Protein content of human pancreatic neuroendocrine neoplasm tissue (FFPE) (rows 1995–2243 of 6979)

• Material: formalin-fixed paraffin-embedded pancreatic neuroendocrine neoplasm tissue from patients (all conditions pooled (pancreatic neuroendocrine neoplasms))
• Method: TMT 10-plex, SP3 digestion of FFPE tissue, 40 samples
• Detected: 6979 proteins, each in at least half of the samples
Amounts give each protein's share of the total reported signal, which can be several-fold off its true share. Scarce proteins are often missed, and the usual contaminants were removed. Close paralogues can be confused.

1995. DHX29 – ATP-dependent RNA helicase DHX29 | 100 ppm
1996. DTD1 – D-aminoacyl-tRNA deacylase 1 | 100 ppm
1997. NT5C3A – Cytosolic 5'-nucleotidase 3A | 100 ppm
1998. ACOT13 – Acyl-coenzyme A thioesterase 13 | 100 ppm
1999. XAB2 – Pre-mRNA-splicing factor SYF1 | 100 ppm
2000. RAB8B – Ras-related protein Rab-8B | 100 ppm
2001. TAP2 – Antigen peptide transporter 2 | 100 ppm
2002. SPCS2 – Signal peptidase complex subunit 2 | 100 ppm
2003. AGK – Acylglycerol kinase, mitochondrial | 100 ppm
2004. GK – Glycerol kinase | 100 ppm
2005. CUX1 – Homeobox protein cut-like 1 | 100 ppm
2006. OCIAD1 – OCIA domain-containing protein 1 | 100 ppm
2007. MTCH1 – Mitochondrial carrier homolog 1 | 100 ppm
2008. METAP2 – Methionine aminopeptidase 2 | 100 ppm
2009. RRAS – Ras-related protein R-Ras | 100 ppm
2010. ACAP2 – Arf-GAP with coiled-coil, ANK repeat and PH domain-containing protein 2 | 100 ppm
2011. SURF4 – Surfeit locus protein 4 | 100 ppm
2012. RDH11 – Retinol dehydrogenase 11 | 100 ppm
2013. CMPK1 – UMP-CMP kinase | 100 ppm
2014. SMARCE1 – SWI/SNF-related matrix-associated actin-dependent regulator of chromatin subfamily E member 1 | 100 ppm
2015. SLC4A1 – Band 3 anion transport protein | 100 ppm
2016. MRPS15 – Small ribosomal subunit protein uS15m | 100 ppm
2017. NPNT – Nephronectin | 100 ppm
2018. NADK2 – NAD kinase 2, mitochondrial | 100 ppm
2019. UROD – Uroporphyrinogen decarboxylase | 100 ppm
2020. MCCC1 – Methylcrotonoyl-CoA carboxylase subunit alpha, mitochondrial | 100 ppm
2021. LZTFL1 – Leucine zipper transcription factor-like protein 1 | 100 ppm
2022. SYN1 – Synapsin-1 | 100 ppm
2023. SH3BGRL3 – SH3 domain-binding glutamic acid-rich-like protein 3 | 100 ppm
2024. MICAL3 – [F-actin]-monooxygenase MICAL3 | 100 ppm
2025. CNTN3 – Contactin-3 | 100 ppm
2026. NDUFS4 – NADH dehydrogenase [ubiquinone] iron-sulfur protein 4, mitochondrial | 100 ppm
2027. CRK – Adapter molecule crk | 100 ppm
2028. TAP1 – Antigen peptide transporter 1 | 100 ppm
2029. OCRL – Inositol polyphosphate 5-phosphatase OCRL | 100 ppm
2030. HBS1L – HBS1-like protein | 100 ppm
2031. CRYL1 – Lambda-crystallin homolog | 100 ppm
2032. VAMP8 – Vesicle-associated membrane protein 8 | 100 ppm
2033. RTF1 – RNA polymerase-associated protein RTF1 homolog | 100 ppm
2034. SERPIND1 – Heparin cofactor 2 | 100 ppm
2035. SIN3A – Paired amphipathic helix protein Sin3a | 100 ppm
2036. ARHGEF17 – Rho guanine nucleotide exchange factor 17 | 100 ppm
2037. GYS1 – Glycogen [starch] synthase, muscle | 100 ppm
2038. PXDN – Peroxidasin homolog | 100 ppm
2039. NDUFAF2 – NADH dehydrogenase [ubiquinone] 1 alpha subcomplex assembly factor 2 | 100 ppm
2040. IGHG4 – Immunoglobulin heavy constant gamma 4 | 100 ppm
2041. KPNA6 – Importin subunit alpha-7 | 100 ppm
2042. ATP6V1D – V-type proton ATPase subunit D | 100 ppm
2043. S100A4 – Protein S100-A4 | 100 ppm
2044. RBM26 – RNA-binding protein 26 | 100 ppm
2045. PPP6R2 – Serine/threonine-protein phosphatase 6 regulatory subunit 2 | 100 ppm
2046. RBM4 – RNA-binding protein 4 | 100 ppm
2047. S100A13 – Protein S100-A13 | 100 ppm
2048. NCLN – BOS complex subunit NCLN | 100 ppm
2049. DYNC1I1 – Cytoplasmic dynein 1 intermediate chain 1 | 100 ppm
2050. COX7B – Cytochrome c oxidase subunit 7B, mitochondrial | 99 ppm
2051. NECTIN2 – Nectin-2 | 99 ppm
2052. NUDT9 – ADP-ribose pyrophosphatase, mitochondrial | 99 ppm
2053. BIN1 – Myc box-dependent-interacting protein 1 | 99 ppm
2054. MRPL15 – Large ribosomal subunit protein uL15m | 99 ppm
2055. SPATS2L – SPATS2-like protein | 99 ppm
2056. COL6A6 – Collagen alpha-6(VI) chain | 99 ppm
2057. CTNNBL1 – Beta-catenin-like protein 1 | 99 ppm
2058. ZNF648 – Zinc finger protein 648 | 99 ppm
2059. RBBP4 – Histone-binding protein RBBP4 | 99 ppm
2060. HDAC6 – Protein deacetylase HDAC6 | 99 ppm
2061. CWC15 – Spliceosome-associated protein CWC15 homolog | 99 ppm
2062. NSMCE3 – Non-structural maintenance of chromosomes element 3 homolog | 99 ppm
2063. NCBP3 – Nuclear cap-binding protein subunit 3 | 99 ppm
2064. DUT – Deoxyuridine 5'-triphosphate nucleotidohydrolase, mitochondrial | 99 ppm
2065. LAMTOR1 – Ragulator complex protein LAMTOR1 | 99 ppm
2066. MRPS22 – Small ribosomal subunit protein mS22 | 99 ppm
2067. TNS2 – Tensin-2 | 98 ppm
2068. TMF1 – TATA element modulatory factor | 98 ppm
2069. MDP1 – Magnesium-dependent phosphatase 1 | 98 ppm
2070. SF3A2 – Splicing factor 3A subunit 2 | 98 ppm
2071. SEC24B – Protein transport protein Sec24B | 98 ppm
2072. PPM1F – Protein phosphatase 1F | 98 ppm
2073. CLUH – Clustered mitochondria protein homolog | 98 ppm
2074. SPRYD4 – SPRY domain-containing protein 4 | 98 ppm
2075. EMILIN2 – EMILIN-2 | 98 ppm
2076. TP53RK – EKC/KEOPS complex subunit TP53RK | 98 ppm
2077. FUCA1 – Tissue alpha-L-fucosidase | 98 ppm
2078. MRPL22 – Large ribosomal subunit protein uL22m | 98 ppm
2079. RALGAPA1 – Ral GTPase-activating protein subunit alpha-1 | 98 ppm
2080. GEMIN5 – Gem-associated protein 5 | 98 ppm
2081. STIM1 – Stromal interaction molecule 1 | 98 ppm
2082. MYL9 – Myosin regulatory light polypeptide 9 | 97 ppm
2083. CHMP2A – Charged multivesicular body protein 2a | 97 ppm
2084. DOCK6 – Dedicator of cytokinesis protein 6 | 97 ppm
2085. CHTOP – Chromatin target of PRMT1 protein | 97 ppm
2086. HEBP2 – Heme-binding protein 2 | 97 ppm
2087. PRKG1 – cGMP-dependent protein kinase 1 | 97 ppm
2088. MBOAT7 – Membrane-bound acylglycerophosphatidylinositol O-acyltransferase MBOAT7 | 97 ppm
2089. CNTN1 – Contactin-1 | 97 ppm
2090. ZC3H4 – Zinc finger CCCH domain-containing protein 4 | 97 ppm
2091. TIAL1 – Nucleolysin TIAR | 97 ppm
2092. SCAMP2 – Secretory carrier-associated membrane protein 2 | 97 ppm
2093. COG6 – Conserved oligomeric Golgi complex subunit 6 | 97 ppm
2094. RAB18 – Ras-related protein Rab-18 | 97 ppm
2095. SF3B6 – Splicing factor 3B subunit 6 | 97 ppm
2096. COL5A1 – Collagen alpha-1(V) chain | 97 ppm
2097. TMEM11 – Transmembrane protein 11, mitochondrial | 97 ppm
2098. KIFBP – KIF-binding protein | 97 ppm
2099. CAVIN2 – Caveolae-associated protein 2 | 97 ppm
2100. RSF1 – Remodeling and spacing factor 1 | 97 ppm
2101. ACE – Angiotensin-converting enzyme | 97 ppm
2102. TPD52 – Tumor protein D52 | 97 ppm
2103. OGDHL – 2-oxoglutarate dehydrogenase-like, mitochondrial | 97 ppm
2104. FBLL1 – RNA 2'-O-methyltransferase FBLL1 | 97 ppm
2105. RFC5 – Replication factor C subunit 5 | 97 ppm
2106. RBM12B – RNA-binding protein 12B | 97 ppm
2107. ARPP19 – cAMP-regulated phosphoprotein 19 | 97 ppm
2108. RFC4 – Replication factor C subunit 4 | 96 ppm
2109. SORBS3 – Vinexin | 96 ppm
2110. DNAJB6 – DnaJ homolog subfamily B member 6 | 96 ppm
2111. MOV10 – Helicase MOV-10 | 96 ppm
2112. EIF4G3 – Eukaryotic translation initiation factor 4 gamma 3 | 96 ppm
2113. PMM2 – Phosphomannomutase 2 | 96 ppm
2114. TBC1D9B – TBC1 domain family member 9B | 96 ppm
2115. STUB1 – E3 ubiquitin-protein ligase CHIP | 96 ppm
2116. NDUFA9 – NADH dehydrogenase [ubiquinone] 1 alpha subcomplex subunit 9, mitochondrial | 96 ppm
2117. HSD17B8 – (3R)-3-hydroxyacyl-CoA dehydrogenase | 96 ppm
2118. PDLIM3 – PDZ and LIM domain protein 3 | 96 ppm
2119. ACOX1 – Peroxisomal acyl-coenzyme A oxidase 1 | 96 ppm
2120. PSAT1 – Phosphoserine aminotransferase | 96 ppm
2121. PFKFB2 – 6-phosphofructo-2-kinase/fructose-2,6-bisphosphatase 2 | 95 ppm
2122. RAD21 – Double-strand-break repair protein rad21 homolog | 95 ppm
2123. PHLDB2 – Pleckstrin homology-like domain family B member 2 | 95 ppm
2124. TMED8 – Protein TMED8 | 95 ppm
2125. ABHD10 – Palmitoyl-protein thioesterase ABHD10, mitochondrial | 95 ppm
2126. RANBP1 – Ran-specific GTPase-activating protein | 95 ppm
2127. PSMF1 – Proteasome inhibitor PI31 subunit | 95 ppm
2128. RRP12 – RRP12-like protein | 95 ppm
2129. IFI16 – Gamma-interferon-inducible protein 16 | 95 ppm
2130. USP39 – Ubiquitin carboxyl-terminal hydrolase 39 | 95 ppm
2131. TDP2 – Tyrosyl-DNA phosphodiesterase 2 | 95 ppm
2132. RABL3 – Rab-like protein 3 | 95 ppm
2133. MRPL38 – Large ribosomal subunit protein mL38 | 95 ppm
2134. PYM1 – Partner of Y14 and mago | 95 ppm
2135. VPS36 – Vacuolar protein-sorting-associated protein 36 | 94 ppm
2136. TRNT1 – CCA tRNA nucleotidyltransferase 1, mitochondrial | 94 ppm
2137. SH3PXD2B – SH3 and PX domain-containing protein 2B | 94 ppm
2138. TNR – Tenascin-R | 94 ppm
2139. FDX1 – Adrenodoxin, mitochondrial | 94 ppm
2140. THOC5 – THO complex subunit 5 | 94 ppm
2141. ERGIC3 – Endoplasmic reticulum-Golgi intermediate compartment protein 3 | 94 ppm
2142. RAB27A – Ras-related protein Rab-27A | 94 ppm
2143. ATP4A – Potassium-transporting ATPase alpha chain 1 | 94 ppm
2144. KIF3A – Kinesin-like protein KIF3A | 94 ppm
2145. RBM6 – RNA-binding protein 6 | 94 ppm
2146. TBCD – Tubulin-specific chaperone D | 94 ppm
2147. CASKIN2 – Caskin-2 | 94 ppm
2148. DDC – Aromatic-L-amino-acid decarboxylase | 94 ppm
2149. STX18 – Syntaxin-18 | 93 ppm
2150. PPP2CB – Serine/threonine-protein phosphatase 2A catalytic subunit beta isoform | 93 ppm
2151. TERF2IP – Telomeric repeat-binding factor 2-interacting protein 1 | 93 ppm
2152. RBP1 – Retinol-binding protein 1 | 93 ppm
2153. ILVBL – 2-hydroxyacyl-CoA lyase 2 | 93 ppm
2154. SSR4 – Translocon-associated protein subunit delta | 93 ppm
2155. PELO – Protein pelota homolog | 93 ppm
2156. MRPL43 – Large ribosomal subunit protein mL43 | 93 ppm
2157. DDX27 – Probable ATP-dependent RNA helicase DDX27 | 93 ppm
2158. AHCTF1 – Protein ELYS | 93 ppm
2159. SNX1 – Sorting nexin-1 | 93 ppm
2160. MPO – Myeloperoxidase | 93 ppm
2161. TECR – Very-long-chain enoyl-CoA reductase | 93 ppm
2162. APIP – Methylthioribulose-1-phosphate dehydratase | 93 ppm
2163. HOOK2 – Protein Hook homolog 2 | 93 ppm
2164. PAF1 – RNA polymerase II-associated factor 1 homolog | 92 ppm
2165. IKBKG – NF-kappa-B essential modulator | 92 ppm
2166. RPRD1B – Regulation of nuclear pre-mRNA domain-containing protein 1B | 92 ppm
2167. HNRNPLL – Heterogeneous nuclear ribonucleoprotein L-like | 92 ppm
2168. SAR1B – Small COPII coat GTPase SAR1B | 92 ppm
2169. SPECC1L – Cytospin-A | 92 ppm
2170. XPO5 – Exportin-5 | 92 ppm
2171. DAZAP1 – DAZ-associated protein 1 | 92 ppm
2172. SARM1 – NAD(+) hydrolase SARM1 | 92 ppm
2173. SGPL1 – Sphingosine-1-phosphate lyase 1 | 92 ppm
2174. MAN2B1 – Lysosomal alpha-mannosidase | 92 ppm
2175. CDK11B – Cyclin-dependent kinase 11B | 92 ppm
2176. ATRX – Transcriptional regulator ATRX | 92 ppm
2177. SREK1 – Splicing regulatory glutamine/lysine-rich protein 1 | 92 ppm
2178. TRIP10 – Cdc42-interacting protein 4 | 91 ppm
2179. CPLX2 – Complexin-2 | 91 ppm
2180. CPT1A – Carnitine O-palmitoyltransferase 1, liver isoform | 91 ppm
2181. QSOX2 – Sulfhydryl oxidase 2 | 91 ppm
2182. CAMSAP3 – Calmodulin-regulated spectrin-associated protein 3 | 91 ppm
2183. UBXN7 – UBX domain-containing protein 7 | 91 ppm
2184. ISOC1 – Isochorismatase domain-containing protein 1 | 91 ppm
2185. SERPINE2 – Glia-derived nexin | 91 ppm
2186. YARS2 – Tyrosine--tRNA ligase, mitochondrial | 91 ppm
2187. MRPL16 – Large ribosomal subunit protein uL16m | 91 ppm
2188. SKIC8 – Superkiller complex protein 8 | 91 ppm
2189. WDR18 – WD repeat-containing protein 18 | 91 ppm
2190. SRPRB – Signal recognition particle receptor subunit beta | 91 ppm
2191. RFTN1 – Raftlin | 91 ppm
2192. HTT – Huntingtin | 91 ppm
2193. ASNS – Asparagine synthetase [glutamine-hydrolyzing] | 91 ppm
2194. DDX18 – ATP-dependent RNA helicase DDX18 | 91 ppm
2195. PI4KA – Phosphatidylinositol 4-kinase alpha | 91 ppm
2196. GIMAP4 – GTPase IMAP family member 4 | 91 ppm
2197. ARHGAP18 – Rho GTPase-activating protein 18 | 91 ppm
2198. AKAP13 – A-kinase anchor protein 13 | 90 ppm
2199. ZC3H11A – Zinc finger CCCH domain-containing protein 11A | 90 ppm
2200. EHBP1 – EH domain-binding protein 1 | 90 ppm
2201. LUZP1 – Leucine zipper protein 1 | 90 ppm
2202. IAH1 – Isoamyl acetate-hydrolyzing esterase 1 homolog | 90 ppm
2203. UAP1L1 – UDP-N-acetylhexosamine pyrophosphorylase-like protein 1 | 90 ppm
2204. TCEAL3 – Transcription elongation factor A protein-like 3 | 90 ppm
2205. IFI30 – Gamma-interferon-inducible lysosomal thiol reductase | 90 ppm
2206. DMXL2 – DmX-like protein 2 | 90 ppm
2207. ADK – Adenosine kinase | 90 ppm
2208. ADSS1 – Adenylosuccinate synthetase isozyme 1 | 90 ppm
2209. HDAC2 – Histone deacetylase 2 | 90 ppm
2210. CTSZ – Cathepsin Z | 90 ppm
2211. NPC2 – NPC intracellular cholesterol transporter 2 | 90 ppm
2212. RELCH – RAB11-binding protein RELCH | 90 ppm
2213. DTX3L – E3 ubiquitin-protein ligase DTX3L | 90 ppm
2214. RRS1 – Ribosome biogenesis regulatory protein homolog | 89 ppm
2215. CDC73 – Parafibromin | 89 ppm
2216. NFKB2 – Nuclear factor NF-kappa-B p100 subunit | 89 ppm
2217. HMBS – Porphobilinogen deaminase | 89 ppm
2218. FAF1 – FAS-associated factor 1 | 89 ppm
2219. AGT – Angiotensinogen | 89 ppm
2220. TM9SF4 – Transmembrane 9 superfamily member 4 | 89 ppm
2221. A1CF – APOBEC1 complementation factor | 89 ppm
2222. AOX1 – Aldehyde oxidase | 89 ppm
2223. SAMM50 – Sorting and assembly machinery component 50 homolog | 89 ppm
2224. RBM28 – RNA-binding protein 28 | 89 ppm
2225. MSH6 – DNA mismatch repair protein Msh6 | 89 ppm
2226. C19orf25 – UPF0449 protein C19orf25 | 89 ppm
2227. SMTN – Smoothelin | 89 ppm
2228. FAM50A – Protein FAM50A | 89 ppm
2229. PPFIBP1 – Liprin-beta-1 | 89 ppm
2230. BAIAP2 – BAR/IMD domain-containing adapter protein 2 | 89 ppm
2231. IRF2BP1 – Interferon regulatory factor 2-binding protein 1 | 88 ppm
2232. ORM1 – Alpha-1-acid glycoprotein 1 | 88 ppm
2233. ITSN1 – Intersectin-1 | 88 ppm
2234. SERPINF2 – Alpha-2-antiplasmin | 88 ppm
2235. CD14 – Monocyte differentiation antigen CD14 | 88 ppm
2236. CC2D1B – Coiled-coil and C2 domain-containing protein 1B | 88 ppm
2237. ITPR1 – Inositol 1,4,5-trisphosphate-gated calcium channel ITPR1 | 88 ppm
2238. NUP85 – Nuclear pore complex protein Nup85 | 88 ppm
2239. BCAS2 – Pre-mRNA-splicing factor SPF27 | 88 ppm
2240. USP15 – Ubiquitin carboxyl-terminal hydrolase 15 | 88 ppm
2241. SARS2 – Serine--tRNA ligase, mitochondrial | 88 ppm
2242. OAT – Ornithine aminotransferase, mitochondrial | 88 ppm
2243. SCAMP3 – Secretory carrier-associated membrane protein 3 | 88 ppm